Title: Chlorocebus sabaeus NEDD1 – NEDD1 gamma-tubulin ring complex targeting factor

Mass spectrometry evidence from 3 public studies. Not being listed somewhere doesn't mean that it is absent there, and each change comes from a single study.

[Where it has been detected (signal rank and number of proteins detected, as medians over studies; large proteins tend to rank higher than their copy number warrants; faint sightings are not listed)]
- Vero E6 cells (Chlorocebus sabaeus with Severe acute respiratory syndrome coronavirus 2); #1600 of 5200 (2 studies, 1600 to 1700)
- Vero E6 cells; #2000 of 5100 (2 studies, 1700 to 2400)
- COS-7 cells; #4900 of 7900 (1 study)